Escherichia coli Phosphoglucosamine mutase (glmM)

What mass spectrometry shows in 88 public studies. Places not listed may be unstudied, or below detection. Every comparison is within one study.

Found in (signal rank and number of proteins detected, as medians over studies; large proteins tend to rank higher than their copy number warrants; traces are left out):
  cultured cells (Escherichia coli with Escherichia virus T7) | no. 170 of 2700 (1 study)
  bdelloplasts (Escherichia coli with Bdellovibrio bacteriovorus) | no. 150 of 670 (1 study)
  cultured cells (Escherichia coli with Piromyces finnis) | no. 290 of 1600 (1 study)
  cultured cells (Escherichia coli with Eggerthella lenta) | no. 280 of 1300 (1 study)
  cultured cells | no. 320 of 1600 (70 studies, middle half 270 to 370)
  adhered cells | no. 270 of 1000 (1 study)
  biofilm | no. 390 of 2100 (2 studies, 340 to 450)
  cultured cells (Escherichia coli with Escherichia phage hildybeyeler) | no. 520 of 2400 (1 study)
  SNU-C5 cells (Homo sapiens with Escherichia coli) | no. 4600 of 9100 (1 study)

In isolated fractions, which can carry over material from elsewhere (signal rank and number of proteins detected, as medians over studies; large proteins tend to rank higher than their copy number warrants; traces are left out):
  cultured cells, ribosomes | no. 120 of 660 (1 study)
  cultured cells, soluble high molecular weight fraction | no. 220 of 1800 (1 study)
  cultured cells, membrane vesicles, gradient fraction 10 | no. 200 of 1100 (1 study)
  cultured cells, membrane vesicles, gradient fraction 2 | no. 160 of 760 (1 study)
  cultured cells, membrane vesicles | no. 240 of 1500 (1 study)
  cultured cells, membrane vesicles, gradient fraction 8 | no. 290 of 2000 (1 study)
  cultured cells, 20S particles | no. 230 of 1100 (1 study)
  cultured cells, insoluble fraction | no. 280 of 1600 (2 studies, 95 to 460)
  cultured cells, membrane vesicles, gradient fraction 11 | no. 300 of 1900 (1 study)
  culture medium (Escherichia phage lambda with Escherichia coli) | no. 300 of 1500 (1 study)
  cultured cells, membrane vesicles, gradient fraction 7 | no. 360 of 2000 (1 study)
  cultured cells, membranes | no. 370 of 2000 (1 study)
  cultured cells, membrane vesicles, gradient fraction 3 | no. 350 of 1600 (1 study)
  cultured cells, soluble fraction | no. 410 of 2100 (1 study)
  cultured cells, membrane vesicles, gradient fraction 6 | no. 400 of 2000 (1 study)
  cultured cells, protein aggregates | no. 480 of 2400 (1 study)
  cultured cells, membrane vesicles, gradient fraction 5 | no. 440 of 2000 (1 study)
  cultured cells, membrane vesicles, gradient fraction 4 | no. 450 of 2000 (1 study)

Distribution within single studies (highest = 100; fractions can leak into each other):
  fractions of cultured cells: Tris-soluble fraction 100, Tris/SDS-soluble fraction 45, Tris/Triton X-100-soluble fraction 33

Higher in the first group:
  periplasmic hGH production (Hbp signal peptide) vs empty vector — Escherichia coli W3110 Δrha cells carrying a rhamnose-inducible expression vector, grown in LB — 1.5× (n=3)
  90 min outgrowth vs stationary phase (0 min) — Escherichia coli K-12 cells growing in LB — 1.5× (n=2)
  lon E240K suppressor vs rnpA49 parent, both at 30 C — Escherichia coli K-12 MG1655 cultures — 1.3× (n=2)
  evolved K4Me1 vs K4e parental strain, during mevalonate production — engineered formatotrophic Escherichia coli K4 strains carrying the mevalonate pathway plasmid — 1.7× (n=4)
  EPEC-0 infection (2 h) vs uninfected — human SNU-C5 colorectal cancer cells — 7× (n=2)
  EPEC-1 infection (2 h) vs uninfected — human SNU-C5 colorectal cancer cells — 34× (n=2)
  EPEC-2 infection (2 h) vs uninfected — human SNU-C5 colorectal cancer cells — 27× (n=2)
  EPEC-1 TirAA infection (2 h) vs uninfected — human SNU-C5 colorectal cancer cells — 41× (n=2)

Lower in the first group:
  early stationary phase vs exponential phase — OOPS interphase (protein-RNA adducts) from UV-cross-linked Escherichia coli K-12 DH5α cells grown in M9LB medium — 1.4× (n=3)
  nitroxoline-resistant mutant M1 vs wild type — Escherichia coli ATCC 25922 grown to early stationary phase in Mueller-Hinton broth — 1.5× (n=4)
  5x rnpA49 amplification vs rnpA49 parent, both at 40 C — Escherichia coli K-12 MG1655 cultures — 1.5× (n=2)
  strain LY177 vs strain BW25113, both in glucose — Escherichia coli cells grown in M9 minimal medium — 1.9× (n=3)

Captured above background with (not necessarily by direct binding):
  Ap3A photoaffinity probe vs control compound con-1 — streptavidin pull-downs from wild-type Escherichia coli cell lysate — quantified only in Ap3A probe (n=3)
  PL7 probe enrichment vs DMSO — probe-labelled proteins enriched from live Escherichia coli K12 ΔpdxJ cells — 3.1× (n=3)
  PL8 probe enrichment vs DMSO — probe-labelled proteins enriched from live Escherichia coli K12 ΔpdxJ cells — 2.7× (n=3)
  phosphohistidine analog probe pull-down vs methyl control probe pull-down — photoaffinity probe streptavidin pull-downs from Escherichia coli K-12 lysate — 18× (n=3)

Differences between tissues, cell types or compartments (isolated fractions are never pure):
  Tris/Triton X-100-soluble fraction vs Tris-soluble fraction — Escherichia coli K-12 MG1655 cells grown in LB to early stationary phase — 1.8× lower (n=3)
  Tris/SDS-soluble fraction vs Tris-soluble fraction — Escherichia coli K-12 MG1655 cells grown in LB to early stationary phase — 2.2× lower (n=3)
  outer membrane vesicles vs parent whole bacteria — Escherichia coli cultured cells — 1.7× lower (n=3)